# bub1ba – Mitotic checkpoint serine/threonine-protein kinase BUB1 beta isoform X2 in Danio rerio

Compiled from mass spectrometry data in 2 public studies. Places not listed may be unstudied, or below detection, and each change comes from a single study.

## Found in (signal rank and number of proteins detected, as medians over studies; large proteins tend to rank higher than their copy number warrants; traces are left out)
PAC2 cells — #1300 of 6400 (1 study)
embryo — #1100 of 3800 (1 study)

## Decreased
zebrafish PAC2 embryonic cell line cultured cells | day 28 (late stationary phase) vs day 4 (early exponential phase) | 3× (n=3)
zebrafish PAC2 embryonic cell line cultured cells | day 18 (early stationary phase) vs day 7 (mid-exponential phase) | 1.9× (n=3)